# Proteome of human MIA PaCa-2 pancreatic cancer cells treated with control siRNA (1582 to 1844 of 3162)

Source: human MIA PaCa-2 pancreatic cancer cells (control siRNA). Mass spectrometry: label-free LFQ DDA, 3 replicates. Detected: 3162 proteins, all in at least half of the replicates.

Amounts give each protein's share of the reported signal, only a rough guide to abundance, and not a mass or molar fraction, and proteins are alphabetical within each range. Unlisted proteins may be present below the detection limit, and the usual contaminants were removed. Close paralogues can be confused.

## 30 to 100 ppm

| gene | accession | protein |
| --- | --- | --- |
| AASDHPPT | Q9NRN7 | L-aminoadipate-semialdehyde dehydrogenase-phosphopantetheinyl transferase |
| AATF | Q9NY61 | Protein AATF |
| ABCD3 | P28288 | ATP-binding cassette sub-family D member 3 |
| ACOT13 | Q9NPJ3 | Acyl-coenzyme A thioesterase 13 |
| ADK | P55263 | Adenosine kinase |
| AFG3L2 | Q9Y4W6 | Mitochondrial inner membrane m-AAA protease component AFG3L2 |
| AGFG1 | P52594 | Arf-GAP domain and FG repeat-containing protein 1 |
| AGO2 | Q9UKV8 | Protein argonaute-2 |
| AGPAT5 | Q9NUQ2 | 1-acyl-sn-glycerol-3-phosphate acyltransferase epsilon |
| AIP | O00170 | AH receptor-interacting protein |
| AKR1B1 | P15121 | Aldo-keto reductase family 1 member B1 |
| AKR7A2 | O43488 | Aflatoxin B1 aldehyde reductase member 2 |
| ALDH4A1 | P30038 | Delta-1-pyrroline-5-carboxylate dehydrogenase, mitochondrial |
| ANKLE2 | Q86XL3 | Ankyrin repeat and LEM domain-containing protein 2 |
| AP3D1 | O14617 | AP-3 complex subunit delta-1 |
| APP | P05067 | Amyloid-beta precursor protein |
| ARFGAP1 | Q8N6T3 | ADP-ribosylation factor GTPase-activating protein 1 |
| ARFIP1 | P53367 | Arfaptin-1 |
| ARHGAP1 | Q07960 | Rho GTPase-activating protein 1 |
| ATL2 | Q8NHH9 | Atlastin-2 |
| ATP6V1C1 | P21283 | V-type proton ATPase subunit C 1 |
| ATP6V1H | Q9UI12 | V-type proton ATPase subunit H |
| BMS1 | Q14692 | Ribosome biogenesis protein BMS1 homolog |
| BPNT1 | O95861 | 3'(2'),5'-bisphosphate nucleotidase 1 |
| BUD31 | P41223 | Protein BUD31 homolog |
| BYSL | Q13895 | Bystin |
| C5orf22 | Q49AR2 | UPF0489 protein C5orf22 |
| CALD1 | Q05682 | Caldesmon |
| CAP2 | P40123 | Adenylyl cyclase-associated protein 2 |
| CASP8 | Q14790 | Caspase-8 |
| CBS | P35520 | Cystathionine beta-synthase |
| CCAR1 | Q8IX12 | Cell division cycle and apoptosis regulator protein 1 |
| CD59 | P13987 | CD59 glycoprotein |
| CDC5L | Q99459 | Cell division cycle 5-like protein |
| CEBPZ | Q03701 | CCAAT/enhancer-binding protein zeta |
| CHMP1A | Q9HD42 | Charged multivesicular body protein 1a |
| CKAP4 | Q07065 | Cytoskeleton-associated protein 4 |
| CLTB | P09497 | Clathrin light chain B |
| CORO1B | Q9BR76 | Coronin-1B |
| CPSF2 | Q9P2I0 | Cleavage and polyadenylation specificity factor subunit 2 |
| CRTAP | O75718 | Cartilage-associated protein |
| CTNNBL1 | Q8WYA6 | Beta-catenin-like protein 1 |
| CTSL | P07711 | Procathepsin L |
| CTSZ | Q9UBR2 | Cathepsin Z |
| CTTN | Q14247 | Src substrate cortactin |
| CUL4B | Q13620 | Cullin-4B |
| CYP51A1 | Q16850 | Lanosterol 14-alpha demethylase |
| DCAF13 | Q9NV06 | DDB1- and CUL4-associated factor 13 |
| DDX10 | Q13206 | Probable ATP-dependent RNA helicase DDX10 |
| DDX41 | Q9UJV9 | Probable ATP-dependent RNA helicase DDX41 |
| DDX52 | Q9Y2R4 | Probable ATP-dependent RNA helicase DDX52 |
| DDX56 | Q9NY93 | Probable ATP-dependent RNA helicase DDX56 |
| DECR1 | Q16698 | 2,4-dienoyl-CoA reductase [(3E)-enoyl-CoA-producing], mitochondrial |
| DHCR24 | Q15392 | Delta(24)-sterol reductase |
| DHODH | Q02127 | Dihydroorotate dehydrogenase (quinone), mitochondrial |
| DHRS4 | Q9BTZ2 | Dehydrogenase/reductase SDR family member 4 |
| DHX29 | Q7Z478 | ATP-dependent RNA helicase DHX29 |
| DHX36 | Q9H2U1 | ATP-dependent DNA/RNA helicase DHX36 |
| DIAPH3 | Q9NSV4 | Protein diaphanous homolog 3 |
| DIS3 | Q9Y2L1 | Exosome complex exonuclease RRP44 |
| DNAJA3 | Q96EY1 | DnaJ homolog subfamily A member 3, mitochondrial |
| DNAJC11 | Q9NVH1 | DnaJ homolog subfamily C member 11 |
| DNAJC2 | Q99543 | DnaJ homolog subfamily C member 2 |
| DUT | P33316 | Deoxyuridine 5'-triphosphate nucleotidohydrolase, mitochondrial |
| ECI1 | P42126 | Enoyl-CoA delta isomerase 1, mitochondrial |
| EGFR | P00533 | Epidermal growth factor receptor |
| EIF2B1 | Q14232 | Translation initiation factor eIF2B subunit alpha |
| EMC1 | Q8N766 | ER membrane protein complex subunit 1 |
| ENAH | Q8N8S7 | Protein enabled homolog |
| ENDOG | Q14249 | Endonuclease G, mitochondrial |
| ENO2 | P09104 | Gamma-enolase |
| ERBIN | Q96RT1 | Erbin |
| ERI1 | Q8IV48 | 3'-5' exoribonuclease 1 |
| ERLIN1 | O75477 | Erlin-1 |
| EXOSC2 | Q13868 | Exosome complex component RRP4 |
| EXOSC3 | Q9NQT5 | Exosome complex component RRP40 |
| EXOSC4 | Q9NPD3 | Exosome complex component RRP41 |
| FAF1 | Q9UNN5 | FAS-associated factor 1 |
| FAM120A | Q9NZB2 | Constitutive coactivator of PPAR-gamma-like protein 1 |
| FAM98A | Q8NCA5 | Protein FAM98A |
| FAM98B | Q52LJ0 | Protein FAM98B |
| FBXO2 | Q9UK22 | F-box only protein 2 |
| FBXO22 | Q8NEZ5 | F-box only protein 22 |
| FDFT1 | P37268 | Squalene synthase |
| FKBP8 | Q14318 | Peptidyl-prolyl cis-trans isomerase FKBP8 |
| FLOT2 | Q14254 | Flotillin-2 |
| FRG1 | Q14331 | Protein FRG1 |
| FXR2 | P51116 | RNA-binding protein FXR2 |
| G3BP2 | Q9UN86 | Ras GTPase-activating protein-binding protein 2 |
| GADD45GIP1 | Q8TAE8 | Large ribosomal subunit protein mL64 |
| GAPVD1 | Q14C86 | GTPase-activating protein and VPS9 domain-containing protein 1 |
| GNA11 | P29992 | Guanine nucleotide-binding protein subunit alpha-11 |
| GNAS | P63092 | Guanine nucleotide-binding protein G(s) subunit alpha isoforms short |
| GNL2 | Q13823 | Nucleolar GTP-binding protein 2 |
| GNS | P15586 | N-acetylglucosamine-6-sulfatase |
| GORASP2 | Q9H8Y8 | Golgi reassembly-stacking protein 2 |
| GPATCH4 | Q5T3I0 | G patch domain-containing protein 4 |
| GSK3A | P49840 | Glycogen synthase kinase-3 alpha |
| GSTK1 | Q9Y2Q3 | Glutathione S-transferase kappa 1 |
| GTF3C4 | Q9UKN8 | General transcription factor 3C polypeptide 4 |
| HACD2 | Q6Y1H2 | Very-long-chain (3R)-3-hydroxyacyl-CoA dehydratase 2 |
| HCFC1 | P51610 | Host cell factor 1 |
| HDDC2 | Q7Z4H3 | 5'-deoxynucleotidase HDDC2 |
| HDHD5 | Q9BXW7 | Haloacid dehalogenase-like hydrolase domain-containing 5 |
| HEBP2 | Q9Y5Z4 | Heme-binding protein 2 |
| HK2 | P52789 | Hexokinase-2 |
| HMGCS1 | Q01581 | Hydroxymethylglutaryl-CoA synthase, cytoplasmic |
| HMGN1 | P05114 | Non-histone chromosomal protein HMG-14 |
| HNRNPLL | Q8WVV9 | Heterogeneous nuclear ribonucleoprotein L-like |
| HUWE1 | Q7Z6Z7 | E3 ubiquitin-protein ligase HUWE1 |
| HYPK | Q9NX55 | Huntingtin-interacting protein K |
| IDE | P14735 | Insulin-degrading enzyme |
| IDH3B | O43837 | Isocitrate dehydrogenase [NAD] subunit beta, mitochondrial |
| IDH3G | P51553 | Isocitrate dehydrogenase [NAD] subunit gamma, mitochondrial |
| IK | Q13123 | Protein Red |
| IST1 | P53990 | IST1 homolog |
| KIF4A | O95239 | Chromosome-associated kinesin KIF4A |
| LAS1L | Q9Y4W2 | Ribosomal biogenesis protein LAS1L |
| LIG3 | P49916 | DNA ligase 3 |
| LLPH | Q9BRT6 | Protein LLP homolog |
| LRRC40 | Q9H9A6 | Leucine-rich repeat-containing protein 40 |
| LSG1 | Q9H089 | Large subunit GTPase 1 homolog |
| LSM12 | Q3MHD2 | Protein LSM12 |
| LSM6 | P62312 | U6 snRNA-associated Sm-like protein LSm6 |
| M0QYT0 | M0QYT0 | RRM domain-containing protein |
| MAGT1 | Q9H0U3 | Dolichyl-diphosphooligosaccharide--protein glycosyltransferase subunit MAGT1 |
| MAK16 | Q9BXY0 | Protein MAK16 homolog |
| MARCKSL1 | P49006 | MARCKS-related protein |
| MBOAT7 | Q96N66 | Membrane-bound acylglycerophosphatidylinositol O-acyltransferase MBOAT7 |
| MIA3 | Q5JRA6 | Transport and Golgi organization protein 1 homolog |
| MIX23 | Q4VC31 | Protein MIX23 |
| MRM3 | Q9HC36 | rRNA methyltransferase 3, mitochondrial |
| MRPL37 | Q9BZE1 | Large ribosomal subunit protein mL37 |
| MRPL4 | Q9BYD3 | Large ribosomal subunit protein uL4m |
| MYG1 | Q9HB07 | MYG1 exonuclease |
| MYH14 | Q7Z406 | Myosin-14 |
| NAGK | Q9UJ70 | N-acetyl-D-glucosamine kinase |
| NAPG | Q99747 | Gamma-soluble NSF attachment protein |
| NCAPD2 | Q15021 | Condensin complex subunit 1 |
| NDUFA8 | P51970 | NADH dehydrogenase [ubiquinone] 1 alpha subcomplex subunit 8 |
| NDUFAF2 | Q8N183 | NADH dehydrogenase [ubiquinone] 1 alpha subcomplex assembly factor 2 |
| NDUFS1 | P28331 | NADH-ubiquinone oxidoreductase 75 kDa subunit, mitochondrial |
| NDUFS7 | O75251 | NADH dehydrogenase [ubiquinone] iron-sulfur protein 7, mitochondrial |
| NECAP2 | Q9NVZ3 | Adaptin ear-binding coat-associated protein 2 |
| NGDN | Q8NEJ9 | Neuroguidin |
| NIPSNAP2 | O75323 | Protein NipSnap homolog 2 |
| NKRF | O15226 | NF-kappa-B-repressing factor |
| NOC3L | Q8WTT2 | Nucleolar complex protein 3 homolog |
| NOLC1 | Q14978 | Nucleolar and coiled-body phosphoprotein 1 |
| NSA2 | O95478 | Ribosome biogenesis protein NSA2 homolog |
| NSF | P46459 | Vesicle-fusing ATPase |
| NUDCD1 | Q96RS6 | NudC domain-containing protein 1 |
| NUFIP2 | Q7Z417 | FMR1-interacting protein NUFIP2 |
| NUP37 | Q8NFH4 | Nucleoporin Nup37 |
| NUP62 | P37198 | Nuclear pore glycoprotein p62 |
| NXF1 | Q9UBU9 | Nuclear RNA export factor 1 |
| OGA | O60502 | Protein O-GlcNAcase |
| ORC4 | O43929 | Origin recognition complex subunit 4 |
| PACSIN2 | Q9UNF0 | Protein kinase C and casein kinase substrate in neurons protein 2 |
| PAIP1 | Q9H074 | Polyadenylate-binding protein-interacting protein 1 |
| PARN | O95453 | Poly(A)-specific ribonuclease PARN |
| PCBD1 | P61457 | Pterin-4-alpha-carbinolamine dehydratase |
| PCYOX1 | Q9UHG3 | Prenylcysteine oxidase 1 |
| PDCD11 | Q14690 | Protein RRP5 homolog |
| PDXK | O00764 | Pyridoxal kinase |
| PEA15 | Q15121 | Astrocytic phosphoprotein PEA-15 |
| PFDN1 | O60925 | Prefoldin subunit 1 |
| PGP | A6NDG6 | Glycerol-3-phosphate phosphatase |
| PHF5A | Q7RTV0 | PHD finger-like domain-containing protein 5A |
| PHF6 | Q8IWS0 | PHD finger protein 6 |
| PHPT1 | Q9NRX4 | 14 kDa phosphohistidine phosphatase |
| PITPNA | Q00169 | Phosphatidylinositol transfer protein alpha isoform |
| PLAA | Q9Y263 | Phospholipase A-2-activating protein |
| PLRG1 | O43660 | Pleiotropic regulator 1 |
| PNO1 | Q9NRX1 | RNA-binding protein PNO1 |
| POLDIP2 | Q9Y2S7 | Polymerase delta-interacting protein 2 |
| POLE3 | Q9NRF9 | DNA polymerase epsilon subunit 3 |
| PPIL1 | Q9Y3C6 | Peptidyl-prolyl cis-trans isomerase-like 1 |
| PPP1R12A | O14974 | Protein phosphatase 1 regulatory subunit 12A |
| PPP2R1B | P30154 | Serine/threonine-protein phosphatase 2A 65 kDa regulatory subunit A beta isoform |
| PPP2R5D | Q14738 | Serine/threonine-protein phosphatase 2A 56 kDa regulatory subunit delta isoform |
| PPWD1 | Q96BP3 | Peptidylprolyl isomerase domain and WD repeat-containing protein 1 |
| PRKACA/PRKACB | P17612 | cAMP-dependent protein kinase catalytic subunit alpha |
| PRPF3 | O43395 | U4/U6 small nuclear ribonucleoprotein Prp3 |
| PRPF31 | Q8WWY3 | U4/U6 small nuclear ribonucleoprotein Prp31 |
| PTCD3 | Q96EY7 | Small ribosomal subunit protein mS39 |
| PTPN11 | Q06124 | Tyrosine-protein phosphatase non-receptor type 11 |
| PUM1 | Q14671 | Pumilio homolog 1 |
| PUM3 | Q15397 | Pumilio homolog 3 |
| PUS1 | Q9Y606 | Pseudouridylate synthase 1 homolog |
| PUS7 | Q96PZ0 | Pseudouridylate synthase 7 homolog |
| PVR | P15151 | Poliovirus receptor |
| PXN | P49023 | Paxillin |
| QDPR | P09417 | Dihydropteridine reductase |
| RAB13 | P51153 | Ras-related protein Rab-13 |
| RAB35 | Q15286 | Ras-related protein Rab-35 |
| RAB3GAP2 | Q9H2M9 | Rab3 GTPase-activating protein non-catalytic subunit |
| RAB9A | P51151 | Ras-related protein Rab-9A |
| RABGGTB | P53611 | Geranylgeranyl transferase type-2 subunit beta |
| RALA | P11233 | Ras-related protein Ral-A |
| RANBP3 | Q9H6Z4 | Ran-binding protein 3 |
| RAP1A | P62834 | Ras-related protein Rap-1A |
| RAPH1 | Q70E73 | Ras-associated and pleckstrin homology domains-containing protein 1 |
| RBM22 | Q9NW64 | Pre-mRNA-splicing factor RBM22 |
| RBM28 | Q9NW13 | RNA-binding protein 28 |
| RCN2 | Q14257 | Reticulocalbin-2 |
| REXO2 | Q9Y3B8 | Oligoribonuclease, mitochondrial |
| RFC5 | P40937 | Replication factor C subunit 5 |
| RRP1 | P56182 | Ribosomal RNA processing protein 1 homolog A |
| RRP12 | Q5JTH9 | RRP12-like protein |
| RRP15 | Q9Y3B9 | RRP15-like protein |
| RWDD1 | Q9H446 | RWD domain-containing protein 1 |
| S100A13 | Q99584 | Protein S100-A13 |
| SCARB1 | Q8WTV0 | Scavenger receptor class B member 1 |
| SDF2 | Q99470 | Stromal cell-derived factor 2 |
| SDF4 | Q9BRK5 | 45 kDa calcium-binding protein |
| SEC23IP | Q9Y6Y8 | SEC23-interacting protein |
| SEC62 | Q99442 | Translocation protein SEC62 |
| SEC63 | Q9UGP8 | Translocation protein SEC63 homolog |
| SF3B5 | Q9BWJ5 | Splicing factor 3B subunit 5 |
| SLC25A13 | Q9UJS0 | Electrogenic aspartate/glutamate antiporter SLC25A13, mitochondrial |
| SLC25A24 | Q6NUK1 | Mitochondrial adenyl nucleotide antiporter SLC25A24 |
| SLC25A4 | P12235 | ADP/ATP translocase 1 |
| SLC7A5 | Q01650 | Large neutral amino acids transporter small subunit 1 |
| SLIRP | Q9GZT3 | SRA stem-loop-interacting RNA-binding protein, mitochondrial |
| SLTM | Q9NWH9 | SAFB-like transcription modulator |
| SMC3 | Q9UQE7 | Structural maintenance of chromosomes protein 3 |
| SMC4 | Q9NTJ3 | Structural maintenance of chromosomes protein 4 |
| SRPRA | P08240 | Signal recognition particle receptor subunit alpha |
| STK26 | Q9P289 | Serine/threonine-protein kinase 26 |
| STUB1 | Q9UNE7 | E3 ubiquitin-protein ligase CHIP |
| SUCLA2 | Q9P2R7 | Succinate--CoA ligase [ADP-forming] subunit beta, mitochondrial |
| SUPT5H | O00267 | Transcription elongation factor SPT5 |
| TAX1BP3 | O14907 | Tax1-binding protein 3 |
| TBL2 | Q9Y4P3 | Transducin beta-like protein 2 |
| TIMM23/TIMM23B | O14925 | Mitochondrial import inner membrane translocase subunit Tim23 |
| TIMM8A | O60220 | Mitochondrial import inner membrane translocase subunit Tim8 A |
| TK1 | P04183 | Thymidine kinase, cytosolic |
| TMCO1 | Q9UM00 | Calcium load-activated calcium channel |
| TMEM245 | Q9H330 | Transmembrane protein 245 |
| TMEM70 | Q9BUB7 | Transmembrane protein 70, mitochondrial |
| TMOD3 | Q9NYL9 | Tropomodulin-3 |
| TMX3 | Q96JJ7 | Protein disulfide-isomerase TMX3 |
| TNPO3 | Q9Y5L0 | Transportin-3 |
| TOMM20 | Q15388 | Mitochondrial import receptor subunit TOM20 homolog |
| TOR1B | O14657 | Torsin-1B |
| TRIO | O75962 | Triple functional domain protein |
| TRIP10 | Q15642 | Cdc42-interacting protein 4 |
| TWF2 | Q6IBS0 | Twinfilin-2 |
| TXLNA | P40222 | Alpha-taxilin |
| TXLNG | Q9NUQ3 | Gamma-taxilin |
| TYMS | P04818 | Thymidylate synthase |
| UBLCP1 | Q8WVY7 | Ubiquitin-like domain-containing CTD phosphatase 1 |
| UBQLN4 | Q9NRR5 | Ubiquilin-4 |
| UBR4 | Q5T4S7 | E3 ubiquitin-protein ligase UBR4 |
| UGGT1 | Q9NYU2 | UDP-glucose:glycoprotein glucosyltransferase 1 |
| UGP2 | Q16851 | UTP--glucose-1-phosphate uridylyltransferase |
| VAPB | O95292 | Vesicle-associated membrane protein-associated protein B/C |
| VRK1 | Q99986 | Serine/threonine-protein kinase VRK1 |
| WDR26 | Q9H7D7 | WD repeat-containing protein 26 |
| WDR62 | O43379 | WD repeat-containing protein 62 |
| WRNIP1 | Q96S55 | ATPase WRNIP1 |
| XPNPEP1 | Q9NQW7 | Xaa-Pro aminopeptidase 1 |